**DOG1 (2-deoxyglucose-6-phosphatase) in Candida albicans [A0A1D8PPR2]**

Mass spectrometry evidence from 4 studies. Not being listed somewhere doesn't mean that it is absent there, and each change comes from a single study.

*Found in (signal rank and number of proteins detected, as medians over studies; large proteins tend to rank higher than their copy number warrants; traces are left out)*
* cultured cells; no. 1700 of 3600 (3 studies, 770 to 2100)
* bone marrow-derived macrophages (Mus musculus with Candida albicans); no. 6000 of 9300 (1 study)

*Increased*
* Candida albicans SC5314 cells; YNB-NAG vs YNB minimal medium: 2.1-fold (n=4)

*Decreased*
* Candida albicans SC5314 cells; Spider medium vs YNB minimal medium: 1.6-fold (n=4)